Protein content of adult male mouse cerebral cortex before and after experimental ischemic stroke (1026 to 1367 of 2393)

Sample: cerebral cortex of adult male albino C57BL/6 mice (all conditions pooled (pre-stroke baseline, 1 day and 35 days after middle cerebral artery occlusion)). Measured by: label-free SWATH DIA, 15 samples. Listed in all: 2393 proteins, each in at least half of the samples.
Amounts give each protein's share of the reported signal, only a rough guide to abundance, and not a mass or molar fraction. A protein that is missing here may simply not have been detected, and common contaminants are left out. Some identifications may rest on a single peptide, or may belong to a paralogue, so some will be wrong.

- Rps3a – Small ribosomal subunit protein eS1 [P97351]: 120 ppm
- Enpp6 – Glycerophosphocholine cholinephosphodiesterase ENPP6 [Q8BGN3]: 120 ppm
- Eprs1 – Bifunctional glutamate/proline--tRNA ligase [Q8CGC7]: 120 ppm
- Xpnpep1 – Xaa-Pro aminopeptidase 1 [Q6P1B1]: 120 ppm
- Csrp1 – Cysteine and glycine-rich protein 1 [P97315]: 120 ppm
- Cops5 – COP9 signalosome complex subunit 5 [O35864]: 120 ppm
- Vars1 – Valine--tRNA ligase [Q9Z1Q9]: 120 ppm
- Psma6 – Proteasome subunit alpha type-6 [Q9QUM9]: 120 ppm
- Epn2 – Epsin-2 [Q8CHU3]: 120 ppm
- Strap – Serine-threonine kinase receptor-associated protein [Q9Z1Z2]: 120 ppm
- Vps16 – Vacuolar protein sorting-associated protein 16 homolog [Q920Q4]: 120 ppm
- Ptbp2 – Polypyrimidine tract-binding protein 2 [Q91Z31]: 120 ppm
- Uqcr10 – Cytochrome b-c1 complex subunit 9 [Q8R1I1]: 120 ppm
- Sbf1 – Myotubularin-related protein 5 [Q6ZPE2]: 120 ppm
- Rps19 – Small ribosomal subunit protein eS19 [Q9CZX8]: 120 ppm
- Gabrg2 – Gamma-aminobutyric acid receptor subunit gamma-2 [P22723]: 120 ppm
- Eif3l – Eukaryotic translation initiation factor 3 subunit L [Q8QZY1]: 120 ppm
- Appl1 – DCC-interacting protein 13-alpha [Q8K3H0]: 120 ppm
- Septin9 – Septin-9 [Q80UG5]: 120 ppm
- Myo1b – Unconventional myosin-Ib [P46735]: 120 ppm
- Lmnb1 – Lamin-B1 [P14733]: 120 ppm
- Lingo1 – Leucine-rich repeat and immunoglobulin-like domain-containing nogo receptor-interacting protein 1 [Q9D1T0]: 120 ppm
- Uchl3 – Ubiquitin carboxyl-terminal hydrolase isozyme L3 [Q9JKB1]: 120 ppm
- Gps1 – COP9 signalosome complex subunit 1 [Q99LD4]: 120 ppm
- Nt5c – 5'(3')-deoxyribonucleotidase, cytosolic type [Q9JM14]: 120 ppm
- Cox7a2 – Cytochrome c oxidase subunit 7A2, mitochondrial [P48771]: 120 ppm
- Gnal – Guanine nucleotide-binding protein G(olf) subunit alpha [Q8CGK7]: 120 ppm
- Ptprd – Receptor-type tyrosine-protein phosphatase delta [Q64487]: 120 ppm
- Rplp1 – Large ribosomal subunit protein P1 [P47955]: 120 ppm
- Cops2 – COP9 signalosome complex subunit 2 [P61202]: 110 ppm
- Psmb3 – Proteasome subunit beta type-3 [Q9R1P1]: 110 ppm
- Timm50 – Mitochondrial import inner membrane translocase subunit TIM50 [Q9D880]: 110 ppm
- Fermt2 – Fermitin family homolog 2 [Q8CIB5]: 110 ppm
- Sult4a1 – Sulfotransferase 4A1 [P63046]: 110 ppm
- Esd – S-formylglutathione hydrolase [Q9R0P3]: 110 ppm
- Sf3b3 – Splicing factor 3B subunit 3 [Q921M3]: 110 ppm
- Rps26 – Small ribosomal subunit protein eS26 [P62855]: 110 ppm
- Pdcd6 – Programmed cell death protein 6 [P12815]: 110 ppm
- Aldh1a1 – Aldehyde dehydrogenase 1A1 [P24549]: 110 ppm
- Mff – Mitochondrial fission factor [Q6PCP5]: 110 ppm
- Snrpb – Small nuclear ribonucleoprotein-associated protein B [P27048]: 110 ppm
- Cab39 – Calcium-binding protein 39 [Q06138]: 110 ppm
- Psmd13 – 26S proteasome non-ATPase regulatory subunit 13 [Q9WVJ2]: 110 ppm
- Snx5 – Sorting nexin-5 [Q9D8U8]: 110 ppm
- Twf2 – Twinfilin-2 [Q9Z0P5]: 110 ppm
- Itpr1 – Inositol 1,4,5-trisphosphate-gated calcium channel ITPR1 [P11881]: 110 ppm
- Eif5 – Eukaryotic translation initiation factor 5 [P59325]: 110 ppm
- Ptpn11 – Tyrosine-protein phosphatase non-receptor type 11 [P35235]: 110 ppm
- Nlgn3 – Neuroligin-3 [Q8BYM5]: 110 ppm
- Fbxo41 – F-box only protein 41 [Q6NS60]: 110 ppm
- Myl6 – Myosin light polypeptide 6 [Q60605]: 110 ppm
- Cask – Peripheral plasma membrane protein CASK [O70589]: 110 ppm
- Cd82 – CD82 antigen [P40237]: 110 ppm
- Kif5b – Kinesin-1 heavy chain [Q61768]: 110 ppm
- Ppp2r5a – Serine/threonine-protein phosphatase 2A 56 kDa regulatory subunit alpha isoform [Q6PD03]: 110 ppm
- Pde10a – cAMP and cAMP-inhibited cGMP 3',5'-cyclic phosphodiesterase 10A [Q8CA95]: 110 ppm
- Rabl6 – Rab-like protein 6 [Q5U3K5]: 110 ppm
- Ndrg1 – Protein NDRG1 [Q62433]: 110 ppm
- Sh3gl1 – Endophilin-A2 [Q62419]: 110 ppm
- Prpsap2 – Phosphoribosyl pyrophosphate synthase-associated protein 2 [Q8R574]: 110 ppm
- H1-3 – Histone H1.3 [P43277]: 110 ppm
- Vcan – Versican core protein [Q62059]: 110 ppm
- Gna13 – Guanine nucleotide-binding protein subunit alpha-13 [P27601]: 110 ppm
- Map2k4 – Dual specificity mitogen-activated protein kinase kinase 4 [P47809]: 110 ppm
- Rpl35a – Large ribosomal subunit protein eL33 [O55142]: 110 ppm
- Psmd6 – 26S proteasome non-ATPase regulatory subunit 6 [Q99JI4]: 110 ppm
- Cpne5 – Copine-5 [Q8JZW4]: 100 ppm
- Ahcyl2 – Putative adenosylhomocysteinase 3 [Q68FL4]: 100 ppm
- Safb – Scaffold attachment factor B1 [D3YXK2]: 100 ppm
- Comt – Catechol O-methyltransferase [O88587]: 100 ppm
- Acadm – Medium-chain specific acyl-CoA dehydrogenase, mitochondrial [P45952]: 100 ppm
- Adcy5 – Adenylate cyclase type 5 [P84309]: 100 ppm
- Tomm40 – Mitochondrial import receptor subunit TOM40 homolog [Q9QYA2]: 100 ppm
- Gng3 – Guanine nucleotide-binding protein G(I)/G(S)/G(O) subunit gamma-3 [P63216]: 100 ppm
- Prepl – Prolyl endopeptidase-like [Q8C167]: 100 ppm
- Slc2a13 – Proton myo-inositol cotransporter [Q3UHK1]: 100 ppm
- Arf6 – ADP-ribosylation factor 6 [P62331]: 100 ppm
- Fus – RNA-binding protein FUS [P56959]: 100 ppm
- Mtch1 – Mitochondrial carrier homolog 1 [Q791T5]: 100 ppm
- Capns1 – Calpain small subunit 1 [O88456]: 100 ppm
- Csnk2a1 – Casein kinase II subunit alpha [Q60737]: 100 ppm
- Kars1 – Lysine--tRNA ligase [Q99MN1]: 100 ppm
- Pip4k2a – Phosphatidylinositol 5-phosphate 4-kinase type-2 alpha [O70172]: 100 ppm
- Cd200 – OX-2 membrane glycoprotein [O54901]: 100 ppm
- Rdh14 – Retinol dehydrogenase 14 [Q9ERI6]: 100 ppm
- Rpl15 – Large ribosomal subunit protein eL15 [Q9CZM2]: 100 ppm
- Trim2 – Tripartite motif-containing protein 2 [Q9ESN6]: 100 ppm
- Them4 – Acyl-coenzyme A thioesterase THEM4 [Q3UUI3]: 100 ppm
- Gas7 – Growth arrest-specific protein 7 [Q60780]: 100 ppm
- Mpc1 – Mitochondrial pyruvate carrier 1 [P63030]: 100 ppm
- Farsa – Phenylalanine--tRNA ligase alpha subunit [Q8C0C7]: 100 ppm
- Crk – Adapter molecule crk [Q64010]: 100 ppm
- Rapgef2 – Rap guanine nucleotide exchange factor 2 [Q8CHG7]: 100 ppm
- Mtatp8 – ATP synthase F(0) complex subunit 8 [P03930]: 99 ppm
- Adss1 – Adenylosuccinate synthetase isozyme 1 [P28650]: 99 ppm
- Rpl19 – Large ribosomal subunit protein eL19 [P84099]: 99 ppm
- Pnp – Purine nucleoside phosphorylase [P23492]: 99 ppm
- Nebl – LIM zinc-binding domain-containing Nebulette [Q9DC07]: 99 ppm
- Hibadh – 3-hydroxyisobutyrate dehydrogenase, mitochondrial [Q99L13]: 99 ppm
- Synpr – Synaptoporin [Q8BGN8]: 99 ppm
- Rpl35 – Large ribosomal subunit protein uL29 [Q6ZWV7]: 98 ppm
- Adh5 – Alcohol dehydrogenase class-3 [P28474]: 98 ppm
- Btbd17 – BTB/POZ domain-containing protein 17 [Q9DB72]: 98 ppm
- Nptx1 – Neuronal pentraxin-1 [Q62443]: 98 ppm
- Smpd3 – Sphingomyelin phosphodiesterase 3 [Q9JJY3]: 98 ppm
- Uso1 – General vesicular transport factor p115 [Q9Z1Z0]: 97 ppm
- Stx7 – Syntaxin-7 [O70439]: 97 ppm
- Fn3krp – Ketosamine-3-kinase [Q8K274]: 97 ppm
- Mthfd1l – Monofunctional C1-tetrahydrofolate synthase, mitochondrial [Q3V3R1]: 97 ppm
- Dhrs1 – Dehydrogenase/reductase SDR family member 1 [Q99L04]: 97 ppm
- Myl12b – Myosin regulatory light chain 12B [Q3THE2]: 97 ppm
- Ppt1 – Palmitoyl-protein thioesterase 1 [O88531]: 96 ppm
- Mat2b – Methionine adenosyltransferase 2 subunit beta [Q99LB6]: 96 ppm
- Wdr47 – WD repeat-containing protein 47 [Q8CGF6]: 96 ppm
- Ptprs – Receptor-type tyrosine-protein phosphatase S [B0V2N1]: 96 ppm
- Ubqln2 – Ubiquilin-2 [Q9QZM0]: 96 ppm
- Inpp4a – Inositol polyphosphate-4-phosphatase type I A [Q9EPW0]: 96 ppm
- Rap2a – Ras-related protein Rap-2a [Q80ZJ1]: 96 ppm
- Rab6b – Ras-related protein Rab-6B [P61294]: 96 ppm
- Tpd52l2 – Tumor protein D54 [Q9CYZ2]: 96 ppm
- Nos1 – Nitric oxide synthase 1 [Q9Z0J4]: 96 ppm
- Akr7a2 – Aflatoxin B1 aldehyde reductase member 2 [Q8CG76]: 96 ppm
- Dync1li2 – Cytoplasmic dynein 1 light intermediate chain 2 [Q6PDL0]: 95 ppm
- Gripap1 – GRIP1-associated protein 1 [Q8VD04]: 95 ppm
- Erp29 – Endoplasmic reticulum resident protein 29 [P57759]: 95 ppm
- Src – Proto-oncogene tyrosine-protein kinase Src [P05480]: 94 ppm
- Aldh18a1 – Delta-1-pyrroline-5-carboxylate synthase [Q9Z110]: 94 ppm
- Vps52 – Vacuolar protein sorting-associated protein 52 homolog [Q8C754]: 93 ppm
- Suclg2 – Succinate--CoA ligase [GDP-forming] subunit beta, mitochondrial [Q9Z2I8]: 93 ppm
- Atp6v1g1 – V-type proton ATPase subunit G 1 [Q9CR51]: 93 ppm
- Cdc37 – Hsp90 co-chaperone Cdc37 [Q61081]: 93 ppm
- Tmed9 – Transmembrane emp24 domain-containing protein 9 [Q99KF1]: 93 ppm
- Pitpnm1 – Membrane-associated phosphatidylinositol transfer protein 1 [O35954]: 93 ppm
- Rgs6 – Regulator of G-protein signaling 6 [Q9Z2H2]: 93 ppm
- Gsr – Glutathione reductase, mitochondrial [P47791]: 93 ppm
- Serbp1 – SERPINE1 mRNA-binding protein 1 [Q9CY58]: 93 ppm
- Rpl28 – Large ribosomal subunit protein eL28 [P41105]: 93 ppm
- Slc5a5 – Sodium/iodide cotransporter [Q99PN0]: 93 ppm
- Slc44a1 – Choline transporter-like protein 1 [Q6X893]: 93 ppm
- Ubxn6 – UBX domain-containing protein 6 [Q99PL6]: 93 ppm
- Astn1 – Astrotactin-1 [Q61137]: 93 ppm
- Ccdc136 – Coiled-coil domain-containing protein 136 [Q3TVA9]: 93 ppm
- Git1 – ARF GTPase-activating protein GIT1 [Q68FF6]: 93 ppm
- Septin4 – Septin-4 [P28661]: 93 ppm
- Sec31a – Protein transport protein Sec31A [Q3UPL0]: 92 ppm
- Sgtb – Small glutamine-rich tetratricopeptide repeat-containing protein beta [Q8VD33]: 92 ppm
- Fabp7 – Fatty acid-binding protein, brain [P51880]: 92 ppm
- Cenpv – Centromere protein V [Q9CXS4]: 92 ppm
- Ppa2 – Inorganic pyrophosphatase 2, mitochondrial [Q91VM9]: 92 ppm
- Gsn – Gelsolin [P13020]: 92 ppm
- Bcat1 – Branched-chain-amino-acid aminotransferase, cytosolic [P24288]: 92 ppm
- Ndufb6 – NADH dehydrogenase [ubiquinone] 1 beta subcomplex subunit 6 [Q3UIU2]: 92 ppm
- Isoc2a – Isochorismatase domain-containing protein 2A [P85094]: 92 ppm
- Itpa – Inosine triphosphate pyrophosphatase [Q9D892]: 92 ppm
- Ndufs6 – NADH dehydrogenase [ubiquinone] iron-sulfur protein 6, mitochondrial [P52503]: 92 ppm
- Alg2 – Alpha-1,3/1,6-mannosyltransferase ALG2 [Q9DBE8]: 91 ppm
- Ncs1 – Neuronal calcium sensor 1 [Q8BNY6]: 91 ppm
- Coro2a – Coronin-2A [Q8C0P5]: 91 ppm
- Ak4 – Adenylate kinase 4, mitochondrial [Q9WUR9]: 90 ppm
- Arf4 – ADP-ribosylation factor 4 [P61750]: 90 ppm
- Prkcd – Protein kinase C delta type [P28867]: 90 ppm
- Eif4e – Eukaryotic translation initiation factor 4E [P63073]: 89 ppm
- Abi2 – Abl interactor 2 [P62484]: 89 ppm
- Wdr44 – WD repeat-containing protein 44 [Q6NVE8]: 89 ppm
- Cpe – Carboxypeptidase E [Q00493]: 89 ppm
- Cd81 – CD81 antigen [P35762]: 89 ppm
- Clip2 – CAP-Gly domain-containing linker protein 2 [Q9Z0H8]: 89 ppm
- Gabbr1 – Gamma-aminobutyric acid type B receptor subunit 1 [Q9WV18]: 89 ppm
- Entpd2 – Ectonucleoside triphosphate diphosphohydrolase 2 [O55026]: 89 ppm
- Slc24a2 – Sodium/potassium/calcium exchanger 2 [Q8BUN9]: 89 ppm
- Exoc2 – Exocyst complex component 2 [Q9D4H1]: 89 ppm
- Pea15 – Astrocytic phosphoprotein PEA-15 [Q62048]: 88 ppm
- Paip1 – Polyadenylate-binding protein-interacting protein 1 [Q8VE62]: 88 ppm
- Cops3 – COP9 signalosome complex subunit 3 [O88543]: 88 ppm
- Snrpd2 – Small nuclear ribonucleoprotein Sm D2 [P62317]: 88 ppm
- Ptges3 – Prostaglandin E synthase 3 [Q9R0Q7]: 88 ppm
- H2az2 – Histone H2A.V [Q3THW5]: 88 ppm
- Epm2aip1 – EPM2A-interacting protein 1 [Q8VEH5]: 88 ppm
- App – Amyloid-beta precursor protein [P12023]: 88 ppm
- Camk1d – Calcium/calmodulin-dependent protein kinase type 1D [Q8BW96]: 87 ppm
- Glrx3 – Glutaredoxin-3 [Q9CQM9]: 87 ppm
- Ppp2r5c – Serine/threonine-protein phosphatase 2A 56 kDa regulatory subunit gamma isoform [Q60996]: 87 ppm
- Ngef – Ephexin-1 [Q8CHT1]: 87 ppm
- Pkp4 – Plakophilin-4 [Q68FH0]: 87 ppm
- Snrpa – U1 small nuclear ribonucleoprotein A [Q62189]: 87 ppm
- Fkbp2 – Peptidyl-prolyl cis-trans isomerase FKBP2 [P45878]: 87 ppm
- Csnk2b – Casein kinase II subunit beta [P67871]: 87 ppm
- Psmd7 – 26S proteasome non-ATPase regulatory subunit 7 [P26516]: 86 ppm
- Dbt – Lipoamide acyltransferase component of branched-chain alpha-keto acid dehydrogenase complex, mitochondrial [P53395]: 86 ppm
- Phyhip – Phytanoyl-CoA hydroxylase-interacting protein [Q8K0S0]: 86 ppm
- Scn2a – Sodium channel protein type 2 subunit alpha [B1AWN6]: 86 ppm
- Adam23 – Disintegrin and metalloproteinase domain-containing protein 23 [Q9R1V7]: 86 ppm
- Pip4k2c – Phosphatidylinositol 5-phosphate 4-kinase type-2 gamma [Q91XU3]: 86 ppm
- H1-0 – Histone H1.0 [P10922]: 85 ppm
- Uqcrb – Cytochrome b-c1 complex subunit 7 [Q9D855]: 85 ppm
- Hnrnpdl – Heterogeneous nuclear ribonucleoprotein D-like [Q9Z130]: 85 ppm
- Scamp3 – Secretory carrier-associated membrane protein 3 [O35609]: 84 ppm
- Ezr – Ezrin [P26040]: 84 ppm
- Fis1 – Mitochondrial fission 1 protein [Q9CQ92]: 84 ppm
- Rpl18a – Large ribosomal subunit protein eL20 [P62717]: 84 ppm
- Ehd1 – EH domain-containing protein 1 [Q9WVK4]: 84 ppm
- Tbc1d24 – TBC1 domain family member 24 [Q3UUG6]: 83 ppm
- Vta1 – Vacuolar protein sorting-associated protein VTA1 homolog [Q9CR26]: 83 ppm
- Gss – Glutathione synthetase [P51855]: 83 ppm
- Timm44 – Mitochondrial import inner membrane translocase subunit TIM44 [O35857]: 83 ppm
- Nbea – Neurobeachin [Q9EPN1]: 83 ppm
- Efl1 – Elongation factor-like GTPase 1 [Q8C0D5]: 83 ppm
- Ephx2 – Bifunctional epoxide hydrolase 2 [P34914]: 82 ppm
- Sccpdh – Saccharopine dehydrogenase-like oxidoreductase [Q8R127]: 82 ppm
- Actc1 – Actin, alpha cardiac muscle 1 [P68033]: 82 ppm
- Rpl17 – Large ribosomal subunit protein uL22 [Q9CPR4]: 82 ppm
- Slc12a2 – Solute carrier family 12 member 2 [P55012]: 82 ppm
- Tmed10 – Transmembrane emp24 domain-containing protein 10 [Q9D1D4]: 82 ppm
- Ctnnd1 – Catenin delta-1 [P30999]: 82 ppm
- Tmpo – Lamina-associated polypeptide 2, isoforms beta/delta/epsilon/gamma [Q61029]: 81 ppm
- Tomm34 – Mitochondrial import receptor subunit TOM34 [Q9CYG7]: 81 ppm
- Mmut – Methylmalonyl-CoA mutase, mitochondrial [P16332]: 81 ppm
- Mink1 – Misshapen-like kinase 1 [Q9JM52]: 81 ppm
- Ccny – Cyclin-Y [Q8BGU5]: 81 ppm
- Efr3b – Protein EFR3 homolog B [Q6ZQ18]: 81 ppm
- Srgap3 – SLIT-ROBO Rho GTPase-activating protein 3 [Q812A2]: 80 ppm
- Mras – Ras-related protein M-Ras [O08989]: 80 ppm
- Gdap1l1 – Ganglioside-induced differentiation-associated protein 1-like 1 [Q8VE33]: 80 ppm
- Eif3e – Eukaryotic translation initiation factor 3 subunit E [P60229]: 80 ppm
- Olfm1 – Noelin [O88998]: 80 ppm
- Khdrbs1 – KH domain-containing, RNA-binding, signal transduction-associated protein 1 [Q60749]: 80 ppm
- Brsk1 – Serine/threonine-protein kinase BRSK1 [Q5RJI5]: 80 ppm
- Capn2 – Calpain-2 catalytic subunit [O08529]: 79 ppm
- S1pr1 – Sphingosine 1-phosphate receptor 1 [O08530]: 79 ppm
- Hacd3 – Very-long-chain (3R)-3-hydroxyacyl-CoA dehydratase 3 [Q8K2C9]: 79 ppm
- Trim9 – E3 ubiquitin-protein ligase TRIM9 [Q8C7M3]: 79 ppm
- Ptpra – Receptor-type tyrosine-protein phosphatase alpha [P18052]: 79 ppm
- Slc7a14 – Solute carrier family 7 member 14 [Q8BXR1]: 79 ppm
- Rpl23a – Large ribosomal subunit protein uL23 [P62751]: 79 ppm
- Caskin1 – Caskin-1 [Q6P9K8]: 78 ppm
- C1qc – Complement C1q subcomponent subunit C [Q02105]: 78 ppm
- Mtx1 – Metaxin-1 [P47802]: 78 ppm
- Cat – Catalase [P24270]: 78 ppm
- Cab39l – Calcium-binding protein 39-like [Q9DB16]: 78 ppm
- Pex5l – PEX5-related protein [Q8C437]: 78 ppm
- Fam131b – Protein FAM131B [Q3TY60]: 78 ppm
- Tom1 – Target of Myb1 membrane trafficking protein [O88746]: 78 ppm
- Etf1 – Eukaryotic peptide chain release factor subunit 1 [Q8BWY3]: 78 ppm
- Syn3 – Synapsin-3 [Q8JZP2]: 78 ppm
- Exog – Nuclease EXOG, mitochondrial [Q8C163]: 78 ppm
- Rbm14 – RNA-binding protein 14 [Q8C2Q3]: 78 ppm
- Sik3 – Serine/threonine-protein kinase SIK3 [Q6P4S6]: 77 ppm
- C1qa – Complement C1q subcomponent subunit A [P98086]: 77 ppm
- Lars1 – Leucine--tRNA ligase, cytoplasmic [Q8BMJ2]: 77 ppm
- Myadm – Myeloid-associated differentiation marker [O35682]: 77 ppm
- Cpt2 – Carnitine O-palmitoyltransferase 2, mitochondrial [P52825]: 77 ppm
- Cse1l – Exportin-2 [Q9ERK4]: 77 ppm
- Fth1 – Ferritin heavy chain [P09528]: 76 ppm
- Actr1b – Beta-centractin [Q8R5C5]: 76 ppm
- Brsk2 – Serine/threonine-protein kinase BRSK2 [Q69Z98]: 76 ppm
- Nutf2 – Nuclear transport factor 2 [P61971]: 76 ppm
- Cttnbp2 – Cortactin-binding protein 2 [B9EJA2]: 76 ppm
- Syt12 – Synaptotagmin-12 [Q920N7]: 76 ppm
- Slc25a18 – Mitochondrial glutamate carrier 2 [Q9DB41]: 75 ppm
- Nrxn1 – Neurexin-1 [Q9CS84]: 75 ppm
- Rpl21 – Large ribosomal subunit protein eL21 [O09167]: 75 ppm
- Cst3 – Cystatin-C [P21460]: 75 ppm
- Grin2b – Glutamate receptor ionotropic, NMDA 2B [Q01097]: 75 ppm
- Rap1gap – Rap1 GTPase-activating protein 1 [A2ALS5]: 75 ppm
- Dnajc11 – DnaJ homolog subfamily C member 11 [Q5U458]: 75 ppm
- Cntn2 – Contactin-2 [Q61330]: 75 ppm
- Eea1 – Early endosome antigen 1 [Q8BL66]: 75 ppm
- Dpp3 – Dipeptidyl peptidase 3 [Q99KK7]: 74 ppm
- Ppfia2 – Liprin-alpha-2 [Q8BSS9]: 74 ppm
- Dtna – Dystrobrevin alpha [Q9D2N4]: 74 ppm
- Tpd52 – Tumor protein D52 [Q62393]: 74 ppm
- Coasy – Bifunctional coenzyme A synthase [Q9DBL7]: 74 ppm
- Abcf2 – ATP-binding cassette sub-family F member 2 [Q99LE6]: 74 ppm
- Rhog – Rho-related GTP-binding protein RhoG [P84096]: 74 ppm
- Mecp2 – Methyl-CpG-binding protein 2 [Q9Z2D6]: 74 ppm
- Lrrc7 – Leucine-rich repeat-containing protein 7 [Q80TE7]: 74 ppm
- Macroh2a1 – Core histone macro-H2A.1 [Q9QZQ8]: 74 ppm
- Bcl2l13 – Bcl-2-like protein 13 [P59017]: 73 ppm
- Ppp1r12a – Protein phosphatase 1 regulatory subunit 12A [Q9DBR7]: 73 ppm
- Tpp1 – Tripeptidyl-peptidase 1 [O89023]: 73 ppm
- Wdr77 – Methylosome protein WDR77 [Q99J09]: 73 ppm
- Stx6 – Syntaxin-6 [Q9JKK1]: 73 ppm
- Mtnd4 – NADH-ubiquinone oxidoreductase chain 4 [P03911]: 73 ppm
- Tmem33 – Transmembrane protein 33 [Q9CR67]: 72 ppm
- Pdk1 – [Pyruvate dehydrogenase (acetyl-transferring)] kinase isozyme 1, mitochondrial [Q8BFP9]: 72 ppm
- Ttll12 – Tubulin--tyrosine ligase-like protein 12 [Q3UDE2]: 72 ppm
- Aldh4a1 – Delta-1-pyrroline-5-carboxylate dehydrogenase, mitochondrial [Q8CHT0]: 72 ppm
- Dgkb – Diacylglycerol kinase beta [Q6NS52]: 72 ppm
- Cryab – Alpha-crystallin B chain [P23927]: 72 ppm
- Fah – Fumarylacetoacetase [P35505]: 71 ppm
- Eif2s3x – Eukaryotic translation initiation factor 2 subunit 3, X-linked [Q9Z0N1]: 71 ppm
- Glg1 – Golgi apparatus protein 1 [Q61543]: 71 ppm
- Bcas1 – Breast carcinoma-amplified sequence 1 homolog [Q80YN3]: 71 ppm
- H2ac21 – Histone H2A type 2-B [Q64522]: 71 ppm
- Pptc7 – Protein phosphatase PTC7 homolog [Q6NVE9]: 71 ppm
- Puf60 – Poly(U)-binding-splicing factor PUF60 [Q3UEB3]: 71 ppm
- Cacna2d3 – Voltage-dependent calcium channel subunit alpha-2/delta-3 [Q9Z1L5]: 70 ppm
- Mark2 – Serine/threonine-protein kinase MARK2 [Q05512]: 70 ppm
- Aco1 – Cytoplasmic aconitate hydratase [P28271]: 70 ppm
- Pvalb – Parvalbumin alpha [P32848]: 70 ppm
- Cnksr2 – Connector enhancer of kinase suppressor of ras 2 [Q80YA9]: 70 ppm
- Fkbp4 – Peptidyl-prolyl cis-trans isomerase FKBP4 [P30416]: 70 ppm
- Gltp – Glycolipid transfer protein [Q9JL62]: 70 ppm
- Gng7 – Guanine nucleotide-binding protein G(I)/G(S)/G(O) subunit gamma-7 [Q61016]: 69 ppm
- Gng12 – Guanine nucleotide-binding protein G(I)/G(S)/G(O) subunit gamma-12 [Q9DAS9]: 69 ppm
- Dock4 – Dedicator of cytokinesis protein 4 [P59764]: 69 ppm
- Rnh1 – Ribonuclease inhibitor [Q91VI7]: 69 ppm
- Sez6l2 – Seizure 6-like protein 2 [Q4V9Z5]: 69 ppm
- Cdh10 – Cadherin-10 [P70408]: 69 ppm
- Ppp6c – Serine/threonine-protein phosphatase 6 catalytic subunit [Q9CQR6]: 69 ppm
- Slc7a5 – Large neutral amino acids transporter small subunit 1 [Q9Z127]: 69 ppm
- Kcna2 – Potassium voltage-gated channel subfamily A member 2 [P63141]: 69 ppm
- Ccsap – Centriole, cilia and spindle-associated protein [Q8QZT2]: 68 ppm
- Tfrc – Transferrin receptor protein 1 [Q62351]: 68 ppm
- Nae1 – NEDD8-activating enzyme E1 regulatory subunit [Q8VBW6]: 68 ppm
- Lgalsl – Galectin-related protein [Q8VED9]: 68 ppm
- Prune1 – Exopolyphosphatase PRUNE1 [Q8BIW1]: 68 ppm
- Acot9 – Acyl-coenzyme A thioesterase 9, mitochondrial [Q9R0X4]: 67 ppm
- Hycc2 – Hyccin 2 [Q8C729]: 67 ppm
- Vti1a – Vesicle transport through interaction with t-SNAREs homolog 1A [O89116]: 67 ppm
- Oga – Protein O-GlcNAcase [Q9EQQ9]: 67 ppm
- Nceh1 – Neutral cholesterol ester hydrolase 1 [Q8BLF1]: 67 ppm
- Srsf1 – Serine/arginine-rich splicing factor 1 [Q6PDM2]: 67 ppm
- Ssb – Lupus La protein homolog [P32067]: 67 ppm
- Epn1 – Epsin-1 [Q80VP1]: 67 ppm
- Inpp1 – Inositol polyphosphate 1-phosphatase [P49442]: 67 ppm
- Stk32c – Serine/threonine-protein kinase 32C [Q8QZV4]: 67 ppm
- Micu3 – Calcium uptake protein 3, mitochondrial [Q9CTY5]: 67 ppm
- Clip1 – CAP-Gly domain-containing linker protein 1 [Q922J3]: 66 ppm
- Ndufa11 – NADH dehydrogenase [ubiquinone] 1 alpha subcomplex subunit 11 [Q9D8B4]: 66 ppm
- Prkaca – cAMP-dependent protein kinase catalytic subunit alpha [P05132]: 66 ppm
- Rabggta – Geranylgeranyl transferase type-2 subunit alpha [Q9JHK4]: 66 ppm
- Clybl – Citramalyl-CoA lyase, mitochondrial [Q8R4N0]: 66 ppm
- Ccdc177 – Coiled-coil domain-containing protein 177 [Q3UHB8]: 65 ppm
- Exoc8 – Exocyst complex component 8 [Q6PGF7]: 65 ppm
- Nedd4 – E3 ubiquitin-protein ligase NEDD4 [P46935]: 65 ppm
- Kcnma1 – Calcium-activated potassium channel subunit alpha-1 [Q08460]: 65 ppm
- Arhgef9 – Rho guanine nucleotide exchange factor 9 [Q3UTH8]: 65 ppm
- Pcyt2 – Ethanolamine-phosphate cytidylyltransferase [Q922E4]: 65 ppm
- Pmpca – Mitochondrial-processing peptidase subunit alpha [Q9DC61]: 65 ppm
- Psmd8 – 26S proteasome non-ATPase regulatory subunit 8 [Q9CX56]: 65 ppm
- Enoph1 – Enolase-phosphatase E1 [Q8BGB7]: 64 ppm